Homo sapiens C14orf93 – Uncharacterized protein C14orf93 [Q9H972]

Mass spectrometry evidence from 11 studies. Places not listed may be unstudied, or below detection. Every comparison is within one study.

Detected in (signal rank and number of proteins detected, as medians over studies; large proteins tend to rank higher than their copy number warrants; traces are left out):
• D283 Med cells [no. 5600 of 9600 (1 study)]
• HFFF-TERT fibroblasts (Homo sapiens with Human betaherpesvirus 5) [no. 5400 of 7800 (1 study)]

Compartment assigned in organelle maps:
• nucleus, including nucleolus (UniProt gives secreted) [MCF7 cells, U251 cells]
• nucleus (UniProt gives secreted) [NCI-H1975 cells]
• nucleus, including speckles (UniProt gives secreted) [HCC827 cells]

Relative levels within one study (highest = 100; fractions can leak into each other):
• HCC70 cells 100, MCF7 cells 91, LCC2 cells 90, HCC1937 cells 87, down to HCC1187 cells 57
• SUM185PE cells 100, HCC1937 cells 91, MDA-MB-453 cells 81, HCC2157 cells 63, down to MDA-MB-231 cells 48

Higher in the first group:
• early-stage non-small cell lung cancer tumours | large cell neuroendocrine carcinoma vs adenocarcinoma | 1.4x (n=10)
• human SEM B-cell acute lymphoblastic leukemia cells carrying an auxin-inducible degron on CTCF | CTCF degradation by IAA (48 h) vs untreated | 1.3x (n=3)

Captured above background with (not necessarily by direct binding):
• human NCI-H69 small cell lung cancer cells | EZH2 ProtA-TurboID vs IgG control, after DMSO | 8.2x (n=3)
• immunoprecipitates from human U2OS cells | anti-SUMO2/3 IP vs control IgG IP, in wild-type cells | quantified only in WT SUMO2/3 IP (n=3)
• immunoprecipitates from human U2OS cells | anti-SUMO2/3 IP vs control IgG IP, in SENP3 knockout cells | quantified only in KO SUMO2/3 IP (n=3)

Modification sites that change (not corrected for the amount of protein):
• S224 phosphorylation (Q9H972): human pluripotent stem cells differentiating into cerebral organoids | 8 days vs 0 min of differentiation | 1.4x higher (n=4)